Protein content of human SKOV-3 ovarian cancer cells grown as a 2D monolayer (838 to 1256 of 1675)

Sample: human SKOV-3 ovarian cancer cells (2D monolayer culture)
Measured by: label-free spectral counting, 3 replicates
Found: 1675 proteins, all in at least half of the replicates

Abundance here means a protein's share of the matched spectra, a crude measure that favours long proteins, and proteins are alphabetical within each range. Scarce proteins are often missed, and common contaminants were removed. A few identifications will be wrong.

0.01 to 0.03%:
AAK1 (Uncharacterized protein FLJ45252) [Q6ZSR9]
AAMDC (Mth938 domain-containing protein) [Q9H7C9]
ABI2 (Abl interactor 2) [A0A0C4DG21]
ABLIM1 (Actin binding LIM protein 1) [A0A3B3IS55]
ABRACL (Costars family protein ABRACL) [Q9P1F3]
ACAT2 (Acetyl-CoA acetyltransferase, cytosolic) [Q9BWD1]
ACOT7 (Cytosolic acyl coenzyme A thioester hydrolase) [O00154]
ACYP1 (Acylphosphatase-1) [P07311]
ADGRE5 (Adhesion G protein-coupled receptor E5) [P48960]
ADH5 (Alcohol dehydrogenase class-3) [P11766]
AK4 (Adenylate kinase 4, mitochondrial) [P27144]
AKAP8 (A-kinase anchor protein 8) [O43823]
AKR7A2/AKR7L (Aflatoxin B1 aldehyde reductase member 2) [O43488]
AKT1S1 (Proline-rich AKT1 substrate 1) [Q96B36]
ALDH1B1 (Aldehyde dehydrogenase X, mitochondrial) [P30837]
ARF3/ARF1 (ADP-ribosylation factor 3) [P61204]
ARK2N (Protein ARK2N) [Q96B23]
ARL6IP4 (ADP-ribosylation factor-like protein 6-interacting protein 4) [Q66PJ3]
ARPC5L (Actin-related protein 2/3 complex subunit 5-like protein) [Q9BPX5]
ARPIN (Arpin) [Q7Z6K5]
ATP1B1 (Sodium/potassium-transporting ATPase subunit beta-1) [P05026]
ATP5F1D (ATP synthase F(1) complex subunit delta, mitochondrial) [P30049]
ATP5ME (ATP synthase F(0) complex subunit e, mitochondrial) [P56385]
ATXN2 (Ataxin 2) [A0A2R8Y5A6]
AZGP1 (Zinc-alpha-2-glycoprotein) [P25311]
BAG4 (BAG family molecular chaperone regulator 4) [O95429]
BAIAP2 (BAR/IMD domain containing adaptor protein 2) [B4DWA1]
BICD2 (Protein bicaudal D homolog 2) [Q8TD16]
BIRC5 (Baculoviral IAP repeat-containing protein 5) [O15392]
BOLA2 (BolA-like protein 2) [Q9H3K6]
BRK1 (Protein BRICK1) [Q8WUW1]
BSDC1 (BSD domain-containing protein 1) [Q9NW68]
C19orf25 (UPF0449 protein C19orf25) [Q9UFG5]
CAPS (Calcyphosin) [Q13938]
CASC3 (Protein CASC3) [O15234]
CBFB (Core-binding factor subunit beta) [Q13951]
CBR3 (Carbonyl reductase [NADPH] 3) [O75828]
CCAR2 (Cell cycle and apoptosis regulator 2) [E5RHH8]
CCDC124 (Coiled-coil domain-containing protein 124) [Q96CT7]
CCDC22 (Coiled-coil domain-containing protein 22) [O60826]
CCDC85B (Coiled-coil domain-containing protein 85B) [Q15834]
CCDC85C (Coiled-coil domain-containing protein 85C) [A6NKD9]
CCDC86 (Coiled-coil domain-containing protein 86) [Q9H6F5]
CD276 (CD276 antigen) [Q5ZPR3]
CD2BP2 (CD2 antigen cytoplasmic tail-binding protein 2) [O95400]
CD59 (CD59 glycoprotein) [P13987]
CD99L2 (CD99 antigen-like protein 2) [Q8TCZ2]
CDH2 (Cadherin-2) [P19022]
CDKN2AIP (CDKN2A-interacting protein) [Q9NXV6]
CEP170 (Centrosomal protein 170) [E7EMW0]
CEP43 (Centrosomal protein 43) [O95684]
CEP85 (Centrosomal protein of 85 kDa) [Q6P2H3]
CFDP1 (Craniofacial development protein 1) [Q9UEE9]
CHCHD2P9/CHCHD2 (Putative coiled-coil-helix-coiled-coil-helix domain-containing protein CHCHD2P9, mitochondrial) [Q5T1J5]
CHMP3 (Charged multivesicular body protein 3) [Q9Y3E7]
CHP1 (Calcineurin B homologous protein 1) [Q99653]
CHTOP (Chromatin target of PRMT1 protein) [Q9Y3Y2]
CLTB (Clathrin light chain B) [P09497]
COMMD3 (COMM domain-containing protein 3) [Q9UBI1]
COPRS (Coordinator of PRMT5 and differentiation stimulator) [Q9NQ92]
COPZ1 (Coatomer subunit zeta-1) [P61923]
COX5B (Cytochrome c oxidase subunit 5B, mitochondrial) [P10606]
CPNE1 (Copine-1) [A6PVH9]
CPPED1 (Serine/threonine-protein phosphatase CPPED1) [Q9BRF8]
CRELD2 (Protein disulfide isomerase CRELD2) [Q6UXH1]
CREM (cAMP responsive element modulator) [E9PAR2]
CRYAB (Alpha-crystallin B chain) [P02511]
CSTB (Cystatin-B) [P04080]
CTTNBP2NL (CTTNBP2 N-terminal-like protein) [Q9P2B4]
CWC15 (Spliceosome-associated protein CWC15 homolog) [Q9P013]
DAZAP2 (DAZ-associated protein 2) [Q15038]
DBI (Acyl-CoA-binding protein) [P07108]
DDAH1 (N(G),N(G)-dimethylarginine dimethylaminohydrolase 1) [O94760]
DDI2 (Protein DDI1 homolog 2) [Q5TDH0]
DDX1 (ATP-dependent RNA helicase DDX1) [Q92499]
DDX39B (RNA helicase) [A0A0A0MT12]
DDX3X (RNA helicase) [A0A0D9SF53]
DECR1 (2,4-dienoyl-CoA reductase [(3E)-enoyl-CoA-producing], mitochondrial) [Q16698]
DLAT (Dihydrolipoyllysine-residue acetyltransferase component of pyruvate dehydrogenase complex, mitochondrial) [P10515]
DLG1 (Disks large homolog 1) [Q12959]
DLST (Dihydrolipoyllysine-residue succinyltransferase component of 2-oxoglutarate dehydrogenase complex, mitochondrial) [P36957]
DNAJA1 (DnaJ homolog subfamily A member 1) [P31689]
DNAJC9 (DnaJ homolog subfamily C member 9) [Q8WXX5]
DNPH1 (5-hydroxymethyl-dUMP N-hydrolase) [O43598]
DPF2 (Zinc finger protein ubi-d4) [Q92785]
DPY30 (Protein dpy-30 homolog) [Q9C005]
DSG2 (Desmoglein-2) [Q14126]
DSP (Desmoplakin) [P15924]
DYNLL1 (Dynein light chain 1, cytoplasmic) [P63167]
ECH1 (Delta(3,5)-Delta(2,4)-dienoyl-CoA isomerase, mitochondrial) [Q13011]
ECHDC1 (Ethylmalonyl-CoA decarboxylase) [Q9NTX5]
EEF1E1 (Eukaryotic translation elongation factor 1 epsilon-1) [O43324]
EEF1G (Elongation factor 1-gamma) [P26641]
EIF2S1 (Eukaryotic translation initiation factor 2 subunit 1) [P05198]
EIF2S3/EIF2S3B (Eukaryotic translation initiation factor 2 subunit 3) [P41091]
EIF3F (Eukaryotic translation initiation factor 3 subunit F) [O00303]
EIF4A2 (RNA helicase) [E7EQG2]
EMD (Emerin) [P50402]
ENO2 (Gamma-enolase) [P09104]
ENY2 (Transcription and mRNA export factor ENY2) [Q9NPA8]
EPCAM (Epithelial cell adhesion molecule) [P16422]
FAHD2B/FAHD2A (Oxaloacetate tautomerase FAHD2B, mitochondrial) [Q6P2I3]
FAM107B (Family with sequence similarity 107 member B) [A0A1C7CYX8]
FAM136A (Protein FAM136A) [Q96C01]
FHL3 (Four and a half LIM domains protein 3) [Q13643]
FKBP9 (Peptidyl-prolyl cis-trans isomerase FKBP9) [O95302]
FOXO1 (Forkhead box protein O1) [Q12778]
FUT11 (GDP-fucose protein O-fucosyltransferase 4) [Q495W5]
G3BP2 (G3BP stress granule assembly factor 2) [D6RGJ4]
GANAB (Neutral alpha-glucosidase AB) [Q14697]
GATD1 (Glutamine amidotransferase-like class 1 domain-containing protein 1) [Q8NB37]
GATD3 (Glutamine amidotransferase class 1 domain containing 3) [A0A2R8Y6K9]
GINS3 (DNA replication complex GINS protein PSF3) [Q9BRX5]
GIPC1/GIPC3 (PDZ domain-containing protein GIPC1) [O14908]
GLRX5 (Glutaredoxin-related protein 5, mitochondrial) [Q86SX6]
GNG12 (Guanine nucleotide-binding protein G(I)/G(S)/G(O) subunit gamma-12) [Q9UBI6]
GNL3 (Guanine nucleotide-binding protein-like 3) [Q9BVP2]
GOLGA3 (Golgin subfamily A member 3) [Q08378]
GOT2 (Aspartate aminotransferase, mitochondrial) [P00505]
GPATCH8 (G patch domain-containing protein 8) [Q9UKJ3]
GPI (Glucose-6-phosphate isomerase) [P06744]
GRN (Progranulin) [P28799]
GRWD1 (Glutamate-rich WD repeat-containing protein 1) [Q9BQ67]
GSS (Glutathione synthetase) [A0A0S2Z4J7]
GTF2F2 (General transcription factor IIF subunit 2) [P13984]
H1-10 (Histone H1.10) [Q92522]
H1-3 (Histone H1.3) [P16402]
H2AX/H2AC21/H2AC1 (Histone H2AX) [P16104]
H3C1/H3-3A/H3-4 (Histone H3.1) [P68431]
HADHB (Trifunctional enzyme subunit beta, mitochondrial) [P55084]
HDDC2 (5'-deoxynucleotidase HDDC2) [Q7Z4H3]
HLA-A (HLA class I histocompatibility antigen, A alpha chain) [P04439]
HLA-B (HLA class I histocompatibility antigen, B alpha chain) [P01889]
HMGB3 (High mobility group protein B3) [O15347]
HMGN2/HMGN3 (Non-histone chromosomal protein HMG-17) [P05204]
HNF1B (Hepatocyte nuclear factor 1-beta) [P35680]
HOOK1 (Protein Hook homolog 1) [Q9UJC3]
HPRT1 (Hypoxanthine-guanine phosphoribosyltransferase) [P00492]
HYPK (Huntingtin-interacting protein K) [Q9NX55]
ID1 (DNA-binding protein inhibitor ID-1) [P41134]
IDH1 (Isocitrate dehydrogenase [NADP] cytoplasmic) [O75874]
IDH3A (Isocitrate dehydrogenase [NAD] subunit alpha, mitochondrial) [P50213]
IGFBP3 (Insulin-like growth factor-binding protein 3) [P17936]
IK (Protein Red) [Q13123]
IKBIP (Inhibitor of nuclear factor kappa-B kinase-interacting protein) [Q70UQ0]
IKBKG (NF-kappa-B essential modulator) [Q9Y6K9]
IMMT (MICOS complex subunit MIC60) [Q16891]
IRGQ (Immunity-related GTPase family Q protein) [Q8WZA9]
JUN (Transcription factor Jun) [P05412]
JUND (Transcription factor JunD) [P17535]
KGD4 (Alpha-ketoglutarate dehydrogenase component 4) [P82909]
KPNA2 (Importin subunit alpha-1) [P52292]
L1CAM (Neural cell adhesion molecule L1) [P32004]
LAMP2 (Lysosome-associated membrane glycoprotein 2) [P13473]
LAMTOR2 (Ragulator complex protein LAMTOR2) [Q9Y2Q5]
LARP1B (La-related protein 1B) [Q659C4]
LARP4B (La-related protein 4B) [Q92615]
LBH (Protein LBH) [Q53QV2]
LGALS3BP (Galectin 3 binding protein) [K7EJD3]
LIN7A/LIN7C (Protein lin-7 homolog A) [O14910]
LSM12 (Protein LSM12) [Q3MHD2]
LSM3 (U6 snRNA-associated Sm-like protein LSm3) [P62310]
LSM7 (U6 snRNA-associated Sm-like protein LSm7) [Q9UK45]
LSM8 (U6 snRNA-associated Sm-like protein LSm8) [O95777]
LUC7L3 (Luc7-like protein 3) [O95232]
MACF1 (Microtubule-actin cross-linking factor 1, isoforms 1/2/3/4/5) [Q9UPN3]
MAN2B1 (Lysosomal alpha-mannosidase) [O00754]
MARCKSL1 (MARCKS-related protein) [P49006]
MAT2B (Methionine adenosyltransferase 2 subunit beta) [Q9NZL9]
MAVS (Mitochondrial antiviral-signaling protein) [Q7Z434]
MBD1 (Methyl-CpG-binding domain protein 1) [Q9UIS9]
MCTS1 (Malignant T-cell-amplified sequence 1) [Q9ULC4]
MESD (LRP chaperone MESD) [Q14696]
MGMT (Methylated-DNA--protein-cysteine methyltransferase) [P16455]
MKI67 (Proliferation marker protein Ki-67) [P46013]
MPST (3-mercaptopyruvate sulfurtransferase) [P25325]
MRE11 (Double-strand break repair protein MRE11) [P49959]
MRPL40 (Large ribosomal subunit protein mL40) [Q9NQ50]
MRPL46 (Large ribosomal subunit protein mL46) [Q9H2W6]
MRPL50 (Large ribosomal subunit protein mL50) [Q8N5N7]
MRPL54 (Large ribosomal subunit protein mL54) [Q6P161]
MRPS23 (Small ribosomal subunit protein mS23) [Q9Y3D9]
MRPS31 (Small ribosomal subunit protein mS31) [Q92665]
MRTFB (Myocardin-related transcription factor B) [Q9ULH7]
MSI1/MSI2 (RNA-binding protein Musashi homolog 1) [O43347]
MTAP (S-methyl-5'-thioadenosine phosphorylase) [Q13126]
MVB12A (Multivesicular body subunit 12A) [Q96EY5]
MYCBP (c-Myc-binding protein) [Q99417]
MYDGF (Myeloid-derived growth factor) [Q969H8]
MZT2B/MZT2A (Mitotic-spindle organizing protein 2B) [Q6NZ67]
NAPB (N-ethylmaleimide-sensitive factor attachment protein, beta, isoform CRA_d) [A0A087WZQ7]
NAPG (Gamma-soluble NSF attachment protein) [Q99747]
NAXE (NAD(P)H-hydrate epimerase) [Q8NCW5]
NDEL1 (Nuclear distribution protein nudE-like 1) [A6NIZ0]
NDRG3 (Protein NDRG3) [Q9UGV2]
NDUFA8 (NADH dehydrogenase [ubiquinone] 1 alpha subcomplex subunit 8) [P51970]
NDUFAB1 (Acyl carrier protein, mitochondrial) [O14561]
NDUFAF2 (NADH dehydrogenase [ubiquinone] 1 alpha subcomplex assembly factor 2) [Q8N183]
NDUFB10 (NADH dehydrogenase [ubiquinone] 1 beta subcomplex subunit 10) [O96000]
NDUFS6 (NADH dehydrogenase [ubiquinone] iron-sulfur protein 6, mitochondrial) [O75380]
NECAP2 (Adaptin ear-binding coat-associated protein 2) [Q9NVZ3]
NFU1 (NFU1 iron-sulfur cluster scaffold homolog, mitochondrial) [Q9UMS0]
NHSL3 (NHS-like protein 3) [Q9P206]
NID2 (Nidogen-2) [Q14112]
NIT2 (Omega-amidase NIT2) [Q9NQR4]
NOL3 (Nucleolar protein 3) [O60936]
NOLC1 (Nucleolar and coiled-body phosphoprotein 1) [Q14978]
NPM3 (Nucleoplasmin-3) [O75607]
NQO1 (NAD(P)H dehydrogenase [quinone] 1) [P15559]
NRCAM (Neuronal cell adhesion molecule) [Q92823]
NUBP1 (Cytosolic Fe-S cluster assembly factor NUBP1) [P53384]
NUBP2 (Cytosolic Fe-S cluster assembly factor NUBP2) [Q9Y5Y2]
NUDT9 (ADP-ribose pyrophosphatase, mitochondrial) [Q9BW91]
NUMB (Protein numb homolog) [P49757]
NUP35 (Nucleoporin NUP35) [Q8NFH5]
NUP43 (Nucleoporin Nup43) [Q8NFH3]
NUP54 (Nucleoporin p54) [Q7Z3B4]
NUP98 (Nuclear pore complex protein Nup98-Nup96) [P52948]
OPTN (Optineurin) [Q96CV9]
OSTF1 (Osteoclast-stimulating factor 1) [Q92882]
P4HA1 (Prolyl 4-hydroxylase subunit alpha-1) [P13674]
PABPC4 (Polyadenylate-binding protein 4) [Q13310]
PAF1 (RNA polymerase II-associated factor 1 homolog) [Q8N7H5]
PAIP1 (Polyadenylate-binding protein-interacting protein 1) [Q9H074]
PALM (Paralemmin-1) [O75781]
PCBD1 (Pterin-4-alpha-carbinolamine dehydratase) [P61457]
PCBP2 (Poly(rC)-binding protein 2) [Q15366]
PCNP (PEST proteolytic signal-containing nuclear protein) [Q8WW12]
PDCD6 (Programmed cell death protein 6) [O75340]
PDCL3 (Phosducin-like protein 3) [Q9H2J4]
PDLIM7 (PDZ and LIM domain protein 7) [Q9NR12]
PEA15 (Astrocytic phosphoprotein PEA-15) [Q15121]
PFDN4 (Prefoldin subunit 4) [Q9NQP4]
PFKP (ATP-dependent 6-phosphofructokinase, platelet type) [Q01813]
PGD (6-phosphogluconate dehydrogenase, decarboxylating) [P52209]
PGM1 (Phosphoglucomutase-1) [P36871]
PHACTR4 (Phosphatase and actin regulator 4) [Q8IZ21]
PHAX (Phosphorylated adapter RNA export protein) [Q9H814]
PHPT1 (14 kDa phosphohistidine phosphatase) [Q9NRX4]
PIH1D1 (PIH1 domain containing 1) [M0QXD5]
PIN4 (Peptidyl-prolyl cis-trans isomerase NIMA-interacting 4) [Q9Y237]
PLXNB2 (Plexin-B2) [O15031]
PMF1 (Polyamine-modulated factor 1) [Q6P1K2]
PML (Protein PML) [P29590]
POLE3 (DNA polymerase epsilon subunit 3) [Q9NRF9]
POLR1C (DNA-directed RNA polymerases I and III subunit RPAC1) [O15160]
POLR2C (DNA-directed RNA polymerase II subunit RPB3) [P19387]
POLR2I (DNA-directed RNA polymerase II subunit RPB9) [P36954]
POLR2M (DNA-directed RNA polymerase II subunit GRINL1A, isoforms 4/5) [Q6EEV4]
POU2F2 (POU domain, class 2, transcription factor 2) [P09086]
PPA2 (Inorganic pyrophosphatase 2, mitochondrial) [Q9H2U2]
PPID (Peptidyl-prolyl cis-trans isomerase D) [Q08752]
PPIE (Peptidyl-prolyl cis-trans isomerase E) [Q9UNP9]
PPIH (Peptidyl-prolyl cis-trans isomerase H) [O43447]
PPM1A (Protein phosphatase 1A) [P35813]
PPP1R11 (E3 ubiquitin-protein ligase PPP1R11) [O60927]
PPP1R12C (Protein phosphatase 1 regulatory subunit 12C) [Q9BZL4]
PPP1R13L (RelA-associated inhibitor) [Q8WUF5]
PPP1R2/PPP1R2B (Protein phosphatase inhibitor 2) [P41236]
PPP1R8 (Nuclear inhibitor of protein phosphatase 1) [Q12972]
PPP1R9B (Neurabin-2) [Q96SB3]
PPP2R1A (Serine/threonine-protein phosphatase 2A 65 kDa regulatory subunit A alpha isoform) [P30153]
PPP3R1 (Calcineurin subunit B type 1) [P63098]
PRKAR2A (cAMP-dependent protein kinase type II-alpha regulatory subunit) [P13861]
PRPF3 (U4/U6 small nuclear ribonucleoprotein Prp3) [O43395]
PRPF40A (Pre-mRNA-processing factor 40 homolog A) [O75400]
PSMA3 (Proteasome subunit alpha type-3) [P25788]
PSMB3 (Proteasome subunit beta type-3) [P49720]
PSMB4 (Proteasome subunit beta type-4) [P28070]
PSMB7 (Proteasome subunit beta type-7) [Q99436]
PSMD11 (26S proteasome non-ATPase regulatory subunit 11) [O00231]
PSMD14 (26S proteasome non-ATPase regulatory subunit 14) [O00487]
PSME2 (Proteasome activator complex subunit 2) [Q9UL46]
PSME3 (Proteasome activator subunit 3) [B3KQ25]
PSMG1 (Proteasome assembly chaperone 1) [O95456]
PTGR2 (Prostaglandin reductase 2) [Q8N8N7]
PUDP (Pseudouridine-5'-phosphatase) [Q08623]
PURB (Transcriptional regulator protein Pur-beta) [Q96QR8]
RAB11FIP1/RAB11FIP2 (Rab11 family-interacting protein 1) [Q6WKZ4]
RAB11FIP5 (Rab11 family-interacting protein 5) [Q9BXF6]
RAB2A/RAB2B (Ras-related protein Rab-2A) [P61019]
RAB5B (RAB5B, member RAS oncogene family) [F8VPW9]
RAI14 (Retinoic acid induced 14) [D6RB25]
RBBP7 (Histone-binding protein RBBP7) [Q16576]
RBM17 (Splicing factor 45) [Q96I25]
RBM3 (RNA-binding protein 3) [P98179]
RBM39 (RNA-binding protein 39) [Q14498]
RBM6/RBM10 (RNA-binding protein 6) [P78332]
RBMS3 (RNA-binding motif, single-stranded-interacting protein 3) [Q6XE24]
RCN3 (Reticulocalbin-3) [Q96D15]
RELA (Transcription factor p65) [Q04206]
RIDA (2-iminobutanoate/2-iminopropanoate deaminase) [P52758]
RNASEH2C (Ribonuclease H2 subunit C) [Q8TDP1]
RNF214 (RING finger protein 214) [Q8ND24]
RNPS1 (RNA-binding protein with serine-rich domain 1) [Q15287]
RPA3 (Replication protein A 14 kDa subunit) [P35244]
RPEL1/RPE (Ribulose-phosphate 3-epimerase-like protein 1) [Q2QD12]
RPL10A (Large ribosomal subunit protein uL1) [P62906]
RPL11 (Large ribosomal subunit protein uL5) [P62913]
RPL13A/RPL13AP3 (Large ribosomal subunit protein uL13) [P40429]
RPL14 (Large ribosomal subunit protein eL14) [P50914]
RPL18 (Large ribosomal subunit protein eL18) [Q07020]
RPL19 (Large ribosomal subunit protein eL19) [P84098]
RPL22 (Large ribosomal subunit protein eL22) [P35268]
RPL27 (Large ribosomal subunit protein eL27) [P61353]
RPL27A (Large ribosomal subunit protein uL15) [P46776]
RPL3 (Large ribosomal subunit protein uL3) [P39023]
RPL36 (Large ribosomal subunit protein eL36) [Q9Y3U8]
RPL4 (Large ribosomal subunit protein uL4) [P36578]
RPL7 (Large ribosomal subunit protein uL30) [P18124]
RPL9 (Large ribosomal subunit protein uL6) [P32969]
RPRD1A (Regulation of nuclear pre-mRNA domain-containing protein 1A) [Q96P16]
RPS13 (Small ribosomal subunit protein uS15) [P62277]
RPS15A (Small ribosomal subunit protein uS8) [P62244]
RPS16 (Small ribosomal subunit protein uS9) [P62249]
RPS18 (Small ribosomal subunit protein uS13) [P62269]
RPS23 (Small ribosomal subunit protein uS12) [P62266]
RPS25 (Small ribosomal subunit protein eS25) [P62851]
RPS26/RPS26P11 (Small ribosomal subunit protein eS26) [P62854]
RPS4Y1/RPS4X/RPS4Y2 (Small ribosomal subunit protein eS4, Y isoform 1) [P22090]
RPS9 (Small ribosomal subunit protein uS4) [P46781]
RSRC2 (Arginine/serine-rich coiled-coil protein 2) [Q7L4I2]
RSU1 (Ras suppressor protein 1) [Q15404]
RWDD4 (RWD domain-containing protein 4) [Q6NW29]
S100A10 (Protein S100-A10) [P60903]
S100A9 (Protein S100-A9) [P06702]
SAE1 (SUMO-activating enzyme subunit 1) [Q9UBE0]
SARG (Specifically androgen-regulated gene protein) [Q9BW04]
SBDS (Ribosome maturation protein SBDS) [Q9Y3A5]
SCOC (Short coiled-coil protein) [Q9UIL1]
SDF4 (45 kDa calcium-binding protein) [Q9BRK5]
SEC13 (Protein SEC13 homolog) [P55735]
SEC22B (Vesicle-trafficking protein SEC22b) [O75396]
SELENOF (Selenoprotein F) [O60613]
SEPHS1 (Selenide, water dikinase 1) [P49903]
SF3A3 (Splicing factor 3A subunit 3) [Q12874]
SHMT2 (glycine hydroxymethyltransferase) [G3V2E4]
SIPA1 (Signal-induced proliferation-associated protein 1) [Q96FS4]
SLC39A10 (Zinc transporter ZIP10) [Q9ULF5]
SMARCC2 (SWI/SNF complex subunit SMARCC2) [Q8TAQ2]
SMN1 (Survival motor neuron protein) [Q16637]
SMR3B (Submaxillary gland androgen-regulated protein 3B) [P02814]
SNAP23 (Synaptosomal-associated protein) [H3BNE1]
SNRPE (Small nuclear ribonucleoprotein E) [P62304]
SNU13 (NHP2-like protein 1) [P55769]
SNX12 (Sorting nexin-12) [Q9UMY4]
SNX6 (Sorting nexin-6) [Q9UNH7]
SORBS3 (Vinexin) [O60504]
SORD (Sorbitol dehydrogenase) [Q00796]
SP1 (Transcription factor Sp1) [P08047]
SPART (Spartin) [Q8N0X7]
SPATS2 (Spermatogenesis-associated serine-rich protein 2) [Q86XZ4]
SPC24 (Kinetochore protein Spc24) [Q8NBT2]
SPDL1 (Protein Spindly) [Q96EA4]
SRA1 (Steroid receptor RNA activator 1) [Q9HD15]
SRI (Sorcin) [P30626]
SRSF10/SRSF12 (Serine/arginine-rich splicing factor 10) [O75494]
SRSF11 (Serine/arginine-rich splicing factor 11) [Q05519]
SS18 (SS18 subunit of BAF chromatin remodeling complex) [B4DLD3]
SSRP1 (FACT complex subunit SSRP1) [Q08945]
STX7 (Syntaxin-7) [O15400]
SUMF1 (Formylglycine-generating enzyme) [Q8NBK3]
SUMF2 (Inactive C-alpha-formylglycine-generating enzyme 2) [A0A494C1B1]
SUMO1P1/SUMO1 (Small ubiquitin-related modifier 5) [G2XKQ0]
SURF6 (Surfeit locus protein 6) [O75683]
TACSTD2 (Tumor-associated calcium signal transducer 2) [P09758]
TAF10 (Transcription initiation factor TFIID subunit 10) [Q12962]
TCEAL4 (Transcription elongation factor A protein-like 4) [Q96EI5]
TERF2IP (Telomeric repeat-binding factor 2-interacting protein 1) [Q9NYB0]
TFAM (Transcription factor A, mitochondrial) [Q00059]
TGM2 (Protein-glutamine gamma-glutamyltransferase 2) [P21980]
TIMM13 (Mitochondrial import inner membrane translocase subunit Tim13) [Q9Y5L4]
TNIP1 (TNFAIP3-interacting protein 1) [Q15025]
TOLLIP (Toll-interacting protein) [Q9H0E2]
TOM1 (Target of Myb1 membrane trafficking protein) [O60784]
TOMM6 (Mitochondrial import receptor subunit TOM6 homolog) [Q96B49]
TOX3/TOX4/TOX/… (TOX high mobility group box family member 3) [O15405]
TPP1 (Tripeptidyl-peptidase 1) [O14773]
TRA2A (Transformer-2 protein homolog alpha) [Q13595]
TRMT112 (Multifunctional methyltransferase subunit TRM112-like protein) [Q9UI30]
TSN (Translin) [Q15631]
TUBA4A (Tubulin alpha-4A chain) [P68366]
TWF1 (Twinfilin-1) [Q12792]
TWF2 (Twinfilin-2) [Q6IBS0]
TWSG1 (Twisted gastrulation protein homolog 1) [Q9GZX9]
TXNRD2 (Thioredoxin reductase 2) [A0A096LPD9]
UBE2I (SUMO-conjugating enzyme UBC9) [P63279]
UBE2K (Ubiquitin-conjugating enzyme E2 K) [P61086]
UBE2M (NEDD8-conjugating enzyme Ubc12) [P61081]
UBE2V1 (Ubiquitin-conjugating enzyme E2 variant 1) [Q13404]
UBXN7 (UBX domain-containing protein 7) [O94888]
UFM1 (Ubiquitin-fold modifier 1) [P61960]
UGP2 (UTP--glucose-1-phosphate uridylyltransferase) [A0A087WYS1]
UQCRB (Cytochrome b-c1 complex subunit 7) [P14927]
URI1 (Unconventional prefoldin RPB5 interactor 1) [O94763]
USP10 (Ubiquitin carboxyl-terminal hydrolase 10) [Q14694]
UTP14C/UTP14A (U3 small nucleolar RNA-associated protein 14 homolog C) [Q5TAP6]
VAMP2/VAMP3 (Vesicle-associated membrane protein 2) [P63027]
VAPA (Vesicle-associated membrane protein-associated protein A) [Q9P0L0]
VPS28 (Vacuolar protein sorting-associated protein 28 homolog) [Q9UK41]
VPS37B (Vacuolar protein sorting-associated protein 37B) [Q9H9H4]
VPS4B/FIGNL1/VPS4A (Vacuolar protein sorting-associated protein 4B) [O75351]
VTA1 (Vacuolar protein sorting-associated protein VTA1 homolog) [Q9NP79]
WARS1 (Tryptophanyl-tRNA synthetase) [G3V227]
WASHC1/WASH4P/WASH3P/… (WASH complex subunit 1) [A8K0Z3]
WASHC2A (WASH complex subunit 2A) [Q641Q2]
WBP11 (WW domain-binding protein 11) [Q9Y2W2]
WDR1 (WD repeat-containing protein 1) [O75083]
WTAP (Pre-mRNA-splicing regulator WTAP) [Q15007]
YARS1 (Tyrosine--tRNA ligase, cytoplasmic) [P54577]
YLPM1 (YLP motif-containing protein 1) [P49750]
YTHDF2 (YTH domain-containing family protein 2) [Q9Y5A9]
ZC3H18 (Zinc finger CCCH domain-containing protein 18) [Q86VM9]
ZCCHC8 (Zinc finger CCHC domain-containing protein 8) [Q6NZY4]
ZFAND2B (AN1-type zinc finger protein 2B) [Q8WV99]
ZFAND5 (AN1-type zinc finger protein 5) [O76080]
ZFP91 (E3 ubiquitin-protein ligase ZFP91) [Q96JP5]
ZNF428 (Zinc finger protein 428) [Q96B54]
ZRANB2 (Zinc finger Ran-binding domain-containing protein 2) [O95218]